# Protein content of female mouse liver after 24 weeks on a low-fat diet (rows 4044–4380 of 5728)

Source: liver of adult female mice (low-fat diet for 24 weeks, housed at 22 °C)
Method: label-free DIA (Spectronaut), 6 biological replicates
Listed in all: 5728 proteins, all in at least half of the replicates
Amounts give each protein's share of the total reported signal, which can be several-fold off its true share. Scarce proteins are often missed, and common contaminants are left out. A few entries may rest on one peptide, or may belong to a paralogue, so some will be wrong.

Cybb (NADPH oxidase 2): 5.3 ppm; Copz2 (Coatomer subunit zeta-2): 5.3 ppm; Yipf4 (Protein YIPF4): 5.3 ppm; Mcam (Cell surface glycoprotein MUC18): 5.3 ppm; Agpat1 (1-acyl-sn-glycerol-3-phosphate acyltransferase alpha): 5.3 ppm; Git2 (ARF GTPase-activating protein GIT2): 5.3 ppm; Q6PIU9 (Uncharacterized protein FLJ45252 homolog): 5.3 ppm; Atpaf1 (ATP synthase mitochondrial F1 complex assembly factor 1): 5.3 ppm; Creb3l3 (Cyclic AMP-responsive element-binding protein 3-like protein 3): 5.3 ppm, seen in 4 of 6; Stx6 (Syntaxin-6): 5.3 ppm; Stam2 (Signal transducing adapter molecule 2): 5.3 ppm; Tbc1d24 (TBC1 domain family member 24): 5.2 ppm; Pcna (Proliferating cell nuclear antigen): 5.2 ppm; Zmat2 (Zinc finger matrin-type protein 2): 5.2 ppm, seen in 5 of 6; Rps6kb1 (Ribosomal protein S6 kinase beta-1): 5.2 ppm, seen in 5 of 6; Nelfe (Negative elongation factor E): 5.2 ppm; Hck (Tyrosine-protein kinase HCK): 5.2 ppm; Elmod2 (ELMO domain-containing protein 2): 5.2 ppm; Pecam1 (Platelet endothelial cell adhesion molecule): 5.2 ppm; Ubap2 (Ubiquitin-associated protein 2): 5.2 ppm; Dbr1 (Lariat debranching enzyme): 5.2 ppm; F13a1 (Coagulation factor XIII A chain): 5.2 ppm; Fastkd2 (FAST kinase domain-containing protein 2, mitochondrial): 5.2 ppm; Plod1 (Procollagen-lysine,2-oxoglutarate 5-dioxygenase 1): 5.2 ppm; Lnpk (Endoplasmic reticulum junction formation protein lunapark): 5.2 ppm; C9 (Complement component C9): 5.2 ppm, seen in 5 of 6.
Hycc1 (Hyccin): 5.2 ppm; Fbln1 (Fibulin-1): 5.2 ppm; Gys1 (Glycogen [starch] synthase, muscle): 5.2 ppm; Esam (Endothelial cell-selective adhesion molecule): 5.2 ppm; Vars2 (Valine--tRNA ligase, mitochondrial): 5.2 ppm; Bcl2l1 (Bcl-2-like protein 1): 5.2 ppm; Ccdc6 (Coiled-coil domain-containing protein 6): 5.2 ppm; Adgre5 (Adhesion G protein-coupled receptor E5): 5.2 ppm; Rbm15 (RNA-binding protein 15): 5.2 ppm; Mprip (Myosin phosphatase Rho-interacting protein): 5.2 ppm; Mrpl57 (Large ribosomal subunit protein mL63): 5.2 ppm; Ptrhd1 (Putative peptidyl-tRNA hydrolase PTRHD1): 5.2 ppm; Fen1 (Flap endonuclease 1): 5.2 ppm, seen in 5 of 6; Ddx47 (Probable ATP-dependent RNA helicase DDX47): 5.2 ppm; Wdr5 (WD repeat-containing protein 5): 5.2 ppm; Tnc (Tenascin): 5.1 ppm; Magix (PDZ domain-containing protein MAGIX): 5.1 ppm; Scyl1 (N-terminal kinase-like protein): 5.1 ppm; Qsox1 (Sulfhydryl oxidase 1): 5.1 ppm; Exosc9 (Exosome complex component RRP45): 5.1 ppm; Rabl6 (Rab-like protein 6): 5.1 ppm; Ythdf1 (YTH domain-containing family protein 1): 5.1 ppm; Jpt1 (Jupiter microtubule associated homolog 1): 5.1 ppm; Elac2 (Zinc phosphodiesterase ELAC protein 2): 5.1 ppm; Tomm34 (Mitochondrial import receptor subunit TOM34): 5.1 ppm; Synpo (Synaptopodin): 5.1 ppm.
Nxf1 (Nuclear RNA export factor 1): 5.1 ppm; Faf2 (FAS-associated factor 2): 5.1 ppm; Trim56 (E3 ubiquitin-protein ligase TRIM56): 5.1 ppm; Commd5 (COMM domain-containing protein 5): 5.1 ppm; Galnt1 (Polypeptide N-acetylgalactosaminyltransferase 1): 5.1 ppm; Helz2 (3'-5' exoribonuclease HELZ2): 5.1 ppm; Cebpa (CCAAT/enhancer-binding protein alpha): 5.1 ppm; Ulk3 (Serine/threonine-protein kinase ULK3): 5.1 ppm, seen in 3 of 6; Ccdc12 (Coiled-coil domain-containing protein 12): 5.1 ppm; Tmem120a (Transmembrane protein 120A): 5.1 ppm; Cnot2 (CCR4-NOT transcription complex subunit 2): 5.1 ppm; Mtmr12 (Myotubularin-related protein 12): 5.1 ppm; Dnaaf10 (Dynein axonemal assembly factor 10): 5.1 ppm, seen in 4 of 6; Rbm42 (RNA-binding protein 42): 5.1 ppm; Itfg1 (T-cell immunomodulatory protein): 5.1 ppm; Cog3 (Conserved oligomeric Golgi complex subunit 3): 5.1 ppm; Rbbp6 (E3 ubiquitin-protein ligase RBBP6): 5.1 ppm; Tcn2 (Transcobalamin-2): 5.1 ppm; Tor1a (Torsin-1A): 5.1 ppm; Tdrd7 (Tudor domain-containing protein 7): 5.1 ppm; Sin3a (Paired amphipathic helix protein Sin3a): 5.1 ppm; Adprh (ADP-ribosylhydrolase ARH1): 5.1 ppm; Gtf3c4 (General transcription factor 3C polypeptide 4): 5.1 ppm; Pspc1 (Paraspeckle component 1): 5 ppm; Ubap1 (Ubiquitin-associated protein 1): 5 ppm, seen in 5 of 6; Elp3 (Elongator complex protein 3): 5 ppm.
Ccdc134 (Coiled-coil domain-containing protein 134): 5 ppm; Ipo11 (Importin-11): 5 ppm; Ttc4 (Tetratricopeptide repeat protein 4): 5 ppm; Vav2 (Guanine nucleotide exchange factor VAV2): 5 ppm; Bmp2k (BMP-2-inducible protein kinase): 5 ppm; Dynlt3 (Dynein light chain Tctex-type 3): 5 ppm; C1rl (Complement C1r subcomponent-like protein): 5 ppm; Vcam1 (Vascular cell adhesion protein 1): 5 ppm, seen in 5 of 6; Agps (Alkyldihydroxyacetonephosphate synthase, peroxisomal): 5 ppm; Chchd1 (Small ribosomal subunit protein mS37): 5 ppm; Mrps12 (Small ribosomal subunit protein uS12m): 5 ppm; Hdac6 (Protein deacetylase HDAC6): 5 ppm; Cox7a2l (Cytochrome c oxidase subunit 7A2-like, mitochondrial): 5 ppm; Vps11 (Vacuolar protein sorting-associated protein 11 homolog): 5 ppm; Cnp (2',3'-cyclic-nucleotide 3'-phosphodiesterase): 5 ppm; Abcb10 (ATP-binding cassette sub-family B member 10, mitochondrial): 5 ppm; Gpsm3 (G-protein-signaling modulator 3): 5 ppm, seen in 3 of 6; Nup160 (Nuclear pore complex protein Nup160): 5 ppm; Vnn3 (Vascular non-inflammatory molecule 3): 5 ppm; C1s1 (Complement C1s-1 subcomponent): 5 ppm; Mapk14 (Mitogen-activated protein kinase 14): 5 ppm; Dnajc22 (DnaJ homolog subfamily C member 22): 5 ppm; Bcas3 (BCAS3 microtubule associated cell migration factor): 5 ppm; Onecut1 (Hepatocyte nuclear factor 6): 5 ppm, seen in 4 of 6; Neu1 (Sialidase-1): 5 ppm; Uqcc5 (Ubiquinol-cytochrome c reductase complex assembly factor 5): 5 ppm.
Atp7b (Copper-transporting ATPase 2): 4.9 ppm; Dennd4c (DENN domain-containing protein 4C): 4.9 ppm; Ankfy1 (Rabankyrin-5): 4.9 ppm; Ybx3 (Y-box-binding protein 3): 4.9 ppm; Sh3bp1 (SH3 domain-binding protein 1): 4.9 ppm; Rab4b (Ras-related protein Rab-4B): 4.9 ppm; Tbl1xr1 (F-box-like/WD repeat-containing protein TBL1XR1): 4.9 ppm; Tamm41 (Phosphatidate cytidylyltransferase, mitochondrial): 4.9 ppm; Pi4k2a (Phosphatidylinositol 4-kinase type 2-alpha): 4.9 ppm; Ube2g1 (Ubiquitin-conjugating enzyme E2 G1): 4.9 ppm; Pofut1 (GDP-fucose protein O-fucosyltransferase 1): 4.9 ppm; Arap1 (Arf-GAP with Rho-GAP domain, ANK repeat and PH domain-containing protein 1): 4.9 ppm; Rnf14 (E3 ubiquitin-protein ligase RNF14): 4.9 ppm; Ago1 (Protein argonaute-1): 4.9 ppm; Bak1 (Bcl-2 homologous antagonist/killer): 4.9 ppm; Sdf4 (45 kDa calcium-binding protein): 4.9 ppm; Brd4 (Bromodomain-containing protein 4): 4.9 ppm; Hpn (Serine protease hepsin): 4.9 ppm; Cpsf7 (Cleavage and polyadenylation specificity factor subunit 7): 4.9 ppm; Nup54 (Nuclear pore complex protein Nup54): 4.9 ppm; Cyba (Cytochrome b-245 light chain): 4.9 ppm; Vps28 (Vacuolar protein sorting-associated protein 28 homolog): 4.9 ppm; Ccz1 (Vacuolar fusion protein CCZ1 homolog): 4.9 ppm; Dus3l (tRNA-dihydrouridine(47) synthase [NAD(P)(+)]-like): 4.9 ppm; Chmp7 (Charged multivesicular body protein 7): 4.9 ppm; Nasp (Nuclear autoantigenic sperm protein): 4.8 ppm.
Cul3 (Cullin-3): 4.8 ppm; Sigirr (Single Ig IL-1-related receptor): 4.8 ppm; Dnajb9 (DnaJ homolog subfamily B member 9): 4.8 ppm, seen in 5 of 6; Tppp3 (Tubulin polymerization-promoting protein family member 3): 4.8 ppm, seen in 4 of 6; Ddx18 (ATP-dependent RNA helicase DDX18): 4.8 ppm; Ppil3 (Peptidyl-prolyl cis-trans isomerase-like 3): 4.8 ppm; Wnk1 (Serine/threonine-protein kinase WNK1): 4.8 ppm; Ccny (Cyclin-Y): 4.8 ppm; Ifit3 (Interferon-induced protein with tetratricopeptide repeats 3): 4.8 ppm; Wdr26 (WD repeat-containing protein 26): 4.8 ppm; Trip4 (Activating signal cointegrator 1): 4.8 ppm; Grk2 (Beta-adrenergic receptor kinase 1): 4.8 ppm; Igfals (Insulin-like growth factor-binding protein complex acid labile subunit): 4.8 ppm; Mrm2 (rRNA methyltransferase 2, mitochondrial): 4.8 ppm; Cryzl1 (Quinone oxidoreductase-like protein 1): 4.8 ppm; Plin5 (Perilipin-5): 4.8 ppm; Fas (Tumor necrosis factor receptor superfamily member 6): 4.8 ppm; Bud31 (Protein BUD31 homolog): 4.8 ppm; Alg9 (Alpha-1,2-mannosyltransferase ALG9): 4.8 ppm; Synj1 (Synaptojanin-1): 4.8 ppm; Pip4k2b (Phosphatidylinositol 5-phosphate 4-kinase type-2 beta): 4.8 ppm; St6gal1 (Beta-galactoside alpha-2,6-sialyltransferase 1): 4.8 ppm; Lxn (Latexin): 4.8 ppm; Supt6h (Transcription elongation factor SPT6): 4.8 ppm; Srsf10 (Serine/arginine-rich splicing factor 10): 4.8 ppm; Vamp2 (Vesicle-associated membrane protein 2): 4.8 ppm.
Slc39a14 (Metal cation symporter ZIP14): 4.8 ppm, seen in 5 of 6; Eef1akmt1 (EEF1A lysine methyltransferase 1): 4.8 ppm, seen in 5 of 6; Wdtc1 (WD and tetratricopeptide repeats protein 1): 4.8 ppm; Arf2 (ADP-ribosylation factor 2): 4.8 ppm; Prpf4 (U4/U6 small nuclear ribonucleoprotein Prp4): 4.7 ppm; Ppp1r10 (Serine/threonine-protein phosphatase 1 regulatory subunit 10): 4.7 ppm; P01661 (Ig kappa chain V-III region MOPC 63): 4.7 ppm, seen in 5 of 6; Lpin2 (Phosphatidate phosphatase LPIN2): 4.7 ppm; Art4 (Ecto-ADP-ribosyltransferase 4): 4.7 ppm; Naa20 (N-alpha-acetyltransferase 20): 4.7 ppm; Cdh5 (Cadherin-5): 4.7 ppm; Zcchc8 (Zinc finger CCHC domain-containing protein 8): 4.7 ppm; Mrpl20 (Large ribosomal subunit protein bL20m): 4.7 ppm; Dock1 (Dedicator of cytokinesis protein 1): 4.7 ppm; Msi2 (RNA-binding protein Musashi homolog 2): 4.7 ppm; Thoc2 (THO complex subunit 2): 4.7 ppm; Rpf2 (Ribosome production factor 2 homolog): 4.7 ppm; Rpa3 (Replication protein A 14 kDa subunit): 4.7 ppm; Wdr45 (WD repeat domain phosphoinositide-interacting protein 4): 4.7 ppm; Pus1 (Pseudouridylate synthase 1 homolog): 4.7 ppm; Kdelr2 (ER lumen protein-retaining receptor 2): 4.7 ppm; Irf2bp2 (Interferon regulatory factor 2-binding protein 2): 4.7 ppm; Rhpn2 (Rhophilin-2): 4.7 ppm; Lamtor3 (Ragulator complex protein LAMTOR3): 4.7 ppm; Podxl (Podocalyxin): 4.7 ppm; Enpp4 (Bis(5'-adenosyl)-triphosphatase enpp4): 4.7 ppm.
Txndc9 (Thioredoxin domain-containing protein 9): 4.7 ppm, seen in 5 of 6; Mtm1 (Myotubularin): 4.7 ppm; Il16 (Pro-interleukin-16): 4.7 ppm; Nat10 (RNA cytidine acetyltransferase): 4.7 ppm; Clptm1l (Lipid scramblase CLPTM1L): 4.7 ppm; Exoc4 (Exocyst complex component 4): 4.7 ppm; Mta3 (Metastasis-associated protein MTA3): 4.7 ppm; Plcb3 (1-phosphatidylinositol 4,5-bisphosphate phosphodiesterase beta-3): 4.7 ppm; Nanp (N-acylneuraminate-9-phosphatase): 4.7 ppm; Hexim1 (Protein HEXIM1): 4.7 ppm; Ppie (Peptidyl-prolyl cis-trans isomerase E): 4.6 ppm; Cog2 (Conserved oligomeric Golgi complex subunit 2): 4.6 ppm; Dip2a (Disco-interacting protein 2 homolog A): 4.6 ppm, seen in 4 of 6; Yif1a (Protein YIF1A): 4.6 ppm; Ctif (CBP80/20-dependent translation initiation factor): 4.6 ppm; Myorg (Myogenesis-regulating glycosidase): 4.6 ppm; Ankrd17 (Ankyrin repeat domain-containing protein 17): 4.6 ppm; Itgb5 (Integrin beta-5): 4.6 ppm; Tbc1d10a (TBC1 domain family member 10A): 4.6 ppm; Tbc1d13 (TBC1 domain family member 13): 4.6 ppm; Alkbh5 (RNA demethylase ALKBH5): 4.6 ppm; Pycard (Apoptosis-associated speck-like protein containing a CARD): 4.6 ppm; Mtus1 (Microtubule-associated tumor suppressor 1 homolog): 4.6 ppm; Lipc (Hepatic triacylglycerol lipase): 4.6 ppm; B4galnt1 (Beta-1,4 N-acetylgalactosaminyltransferase 1): 4.6 ppm; Pex10 (Peroxisome biogenesis factor 10): 4.6 ppm.
Aven (Cell death regulator Aven): 4.6 ppm; Cpb2 (Carboxypeptidase B2): 4.6 ppm; Stap2 (Signal-transducing adaptor protein 2): 4.6 ppm, seen in 5 of 6; Ptprd (Receptor-type tyrosine-protein phosphatase delta): 4.6 ppm; Ncf2 (Neutrophil cytosol factor 2): 4.6 ppm, seen in 5 of 6; Sbf1 (Myotubularin-related protein 5): 4.6 ppm; Scfd2 (Sec1 family domain-containing protein 2): 4.6 ppm; Pip4k2a (Phosphatidylinositol 5-phosphate 4-kinase type-2 alpha): 4.6 ppm; Psmd10 (26S proteasome non-ATPase regulatory subunit 10): 4.6 ppm; Kmt2c (Histone-lysine N-methyltransferase 2C): 4.6 ppm, seen in 5 of 6; Cnot9 (CCR4-NOT transcription complex subunit 9): 4.6 ppm; Reps1 (RalBP1-associated Eps domain-containing protein 1): 4.6 ppm; Clca3a1 (Calcium-activated chloride channel regulator 3A-1): 4.6 ppm; Sms (Spermine synthase): 4.6 ppm, seen in 3 of 6; Scaf4 (SR-related and CTD-associated factor 4): 4.6 ppm; Ghdc (GH3 domain-containing protein): 4.5 ppm; Aaas (Aladin): 4.5 ppm; Mrtfb (Myocardin-related transcription factor B): 4.5 ppm; Brap (BRCA1-associated protein): 4.5 ppm; Cfp (Properdin): 4.5 ppm; Pik3r1 (Phosphatidylinositol 3-kinase regulatory subunit alpha): 4.5 ppm; Xrn1 (5'-3' exoribonuclease 1): 4.5 ppm; Sptb (Spectrin beta chain, erythrocytic): 4.5 ppm; Ppp4r1 (Serine/threonine-protein phosphatase 4 regulatory subunit 1): 4.5 ppm; Ascc1 (Activating signal cointegrator 1 complex subunit 1): 4.5 ppm; Mtatp6 (ATP synthase F(0) complex subunit a): 4.5 ppm, seen in 5 of 6.
Nenf (Neudesin): 4.5 ppm, seen in 5 of 6; Ythdf2 (YTH domain-containing family protein 2): 4.5 ppm; Cpn1 (Carboxypeptidase N catalytic chain): 4.5 ppm; Ctnnbl1 (Beta-catenin-like protein 1): 4.5 ppm; Bnip3 (BCL2/adenovirus E1B 19 kDa protein-interacting protein 3): 4.5 ppm; Vps37c (Vacuolar protein sorting-associated protein 37C): 4.5 ppm; Epdr1 (Mammalian ependymin-related protein 1): 4.5 ppm, seen in 5 of 6; C2cd2l (Phospholipid transfer protein C2CD2L): 4.5 ppm; Actr10 (Actin-related protein 10): 4.5 ppm; Smarcd2 (SWI/SNF-related matrix-associated actin-dependent regulator of chromatin subfamily D member 2): 4.5 ppm; Frmd8 (FERM domain-containing protein 8): 4.5 ppm; Xpo5 (Exportin-5): 4.5 ppm; Serpina10 (Protein Z-dependent protease inhibitor): 4.5 ppm; Ctbs (Di-N-acetylchitobiase): 4.5 ppm, seen in 5 of 6; Abcb1a (ATP-dependent translocase ABCB1): 4.5 ppm; Golga5 (Golgin subfamily A member 5): 4.4 ppm; Elmo1 (Engulfment and cell motility protein 1): 4.4 ppm; Sun2 (SUN domain-containing protein 2): 4.4 ppm; Serinc3 (Serine incorporator 3): 4.4 ppm; C5 (Complement C5): 4.4 ppm; Pigs (GPI-anchor transamidase component PIGS): 4.4 ppm; Oxr1 (Oxidation resistance protein 1): 4.4 ppm; Birc6 (Dual E2 ubiquitin-conjugating enzyme/E3 ubiquitin-protein ligase BIRC6): 4.4 ppm; Med23 (Mediator of RNA polymerase II transcription subunit 23): 4.4 ppm; Tubg1 (Tubulin gamma-1 chain): 4.4 ppm; Rrm1 (Ribonucleoside-diphosphate reductase large subunit): 4.4 ppm.
Cdc37l1 (Hsp90 co-chaperone Cdc37-like 1): 4.4 ppm, seen in 4 of 6; Eif2b2 (Translation initiation factor eIF2B subunit beta): 4.4 ppm; Cstf1 (Cleavage stimulation factor subunit 1): 4.4 ppm; Gtf2f2 (General transcription factor IIF subunit 2): 4.4 ppm; Snx18 (Sorting nexin-18): 4.4 ppm, seen in 5 of 6; Wdr45b (WD repeat domain phosphoinositide-interacting protein 3): 4.4 ppm; Triobp (TRIO and F-actin-binding protein): 4.4 ppm; Myef2 (Myelin expression factor 2): 4.4 ppm; Impdh1 (Inosine-5'-monophosphate dehydrogenase 1): 4.4 ppm, seen in 5 of 6; Lipt2 (Octanoyl-[acyl-carrier-protein]:protein N-octanoyltransferase LIPT2, mitochondrial): 4.4 ppm; Exoc3 (Exocyst complex component 3): 4.4 ppm; Arl5a (ADP-ribosylation factor-like protein 5A): 4.4 ppm; Pds5a (Sister chromatid cohesion protein PDS5 homolog A): 4.4 ppm; Nfix (Nuclear factor 1 X-type): 4.4 ppm; Igf2r (Cation-independent mannose-6-phosphate receptor): 4.4 ppm; Dph5 (Diphthine methyl ester synthase): 4.4 ppm, seen in 3 of 6; Coa6 (Cytochrome c oxidase assembly factor 6 homolog): 4.4 ppm; Gtf2f1 (General transcription factor IIF subunit 1): 4.3 ppm; H2-T23 (H-2 class I histocompatibility antigen, D-37 alpha chain): 4.3 ppm; Gna12 (Guanine nucleotide-binding protein subunit alpha-12): 4.3 ppm; B3gnt6 (Acetylgalactosaminyl-O-glycosyl-glycoprotein beta-1,3-N-acetylglucosaminyltransferase): 4.3 ppm, seen in 3 of 6; Fam91a1 (Protein FAM91A1): 4.3 ppm; Pawr (PRKC apoptosis WT1 regulator protein): 4.3 ppm; Pex13 (Peroxisomal membrane protein PEX13): 4.3 ppm; Vps51 (Vacuolar protein sorting-associated protein 51 homolog): 4.3 ppm; Exosc5 (Exosome complex component RRP46): 4.3 ppm.
Bloc1s1 (Biogenesis of lysosome-related organelles complex 1 subunit 1): 4.3 ppm; Fmr1 (Fragile X messenger ribonucleoprotein 1): 4.3 ppm; Ncbp3 (Nuclear cap-binding protein subunit 3): 4.3 ppm; Mgat1 (Alpha-1,3-mannosyl-glycoprotein 2-beta-N-acetylglucosaminyltransferase): 4.3 ppm; Zfand1 (AN1-type zinc finger protein 1): 4.3 ppm; Ndrg3 (Protein NDRG3): 4.3 ppm; Uqcc1 (Ubiquinol-cytochrome c reductase complex assembly factor 1): 4.3 ppm; Cttnbp2nl (CTTNBP2 N-terminal-like protein): 4.3 ppm, seen in 5 of 6; Polr2c (DNA-directed RNA polymerase II subunit RPB3): 4.3 ppm; Appl2 (DCC-interacting protein 13-beta): 4.3 ppm; Cyb5r1 (NADH-cytochrome b5 reductase 1): 4.3 ppm; Ppp2r5e (Serine/threonine-protein phosphatase 2A 56 kDa regulatory subunit epsilon isoform): 4.3 ppm; Vwf (von Willebrand factor): 4.3 ppm; Ppp2r2d (Serine/threonine-protein phosphatase 2A 55 kDa regulatory subunit B delta isoform): 4.3 ppm; Ncf4 (Neutrophil cytosol factor 4): 4.3 ppm, seen in 4 of 6; Lifr (Leukemia inhibitory factor receptor): 4.3 ppm; Spg21 (Maspardin): 4.3 ppm, seen in 5 of 6; Armt1 (Damage-control phosphatase ARMT1): 4.3 ppm; Atg4b (Cysteine protease ATG4B): 4.3 ppm; Snapin (SNARE-associated protein Snapin): 4.3 ppm; Plekha6 (Pleckstrin homology domain-containing family A member 6): 4.3 ppm; Gpkow (G-patch domain and KOW motifs-containing protein): 4.3 ppm; Borcs7 (BLOC-1-related complex subunit 7): 4.3 ppm, seen in 3 of 6; Setx (Probable helicase senataxin): 4.3 ppm; Oga (Protein O-GlcNAcase): 4.3 ppm; Stx18 (Syntaxin-18): 4.3 ppm.
Atp8b3 (Phospholipid-transporting ATPase IK): 4.3 ppm; Stk38 (Serine/threonine-protein kinase 38): 4.3 ppm; Paf1 (RNA polymerase II-associated factor 1 homolog): 4.3 ppm; Ifi211 (Interferon-activable protein 211): 4.2 ppm; Rpusd3 (Mitochondrial mRNA pseudouridine synthase Rpusd3): 4.2 ppm; Znf330 (Zinc finger protein 330): 4.2 ppm; Ciao2b (Cytosolic iron-sulfur assembly component 2B): 4.2 ppm; Pakap (PALM2-AKAP2 fusion protein): 4.2 ppm; Tiprl (TIP41-like protein): 4.2 ppm; Plod3 (Multifunctional procollagen lysine hydroxylase and glycosyltransferase LH3): 4.2 ppm; Tbcd (Tubulin-specific chaperone D): 4.2 ppm; Cdc16 (Cell division cycle protein 16 homolog): 4.2 ppm; Tom1l2 (TOM1-like protein 2): 4.2 ppm; Rras2 (Ras-related protein R-Ras2): 4.2 ppm; Cmtm6 (CKLF-like MARVEL transmembrane domain-containing protein 6): 4.2 ppm; Naa35 (N-alpha-acetyltransferase 35, NatC auxiliary subunit): 4.2 ppm; Ccdc93 (Coiled-coil domain-containing protein 93): 4.2 ppm; Nmd3 (60S ribosomal export protein NMD3): 4.2 ppm, seen in 4 of 6; Exoc5 (Exocyst complex component 5): 4.2 ppm; Igfbp2 (Insulin-like growth factor-binding protein 2): 4.2 ppm; Hspa12a (Heat shock 70 kDa protein 12A): 4.2 ppm; Tbc1d17 (TBC1 domain family member 17): 4.2 ppm; Apbb1ip (Amyloid beta A4 precursor protein-binding family B member 1-interacting protein): 4.2 ppm; Bcr (Breakpoint cluster region protein): 4.2 ppm; Eipr1 (EARP and GARP complex-interacting protein 1): 4.2 ppm.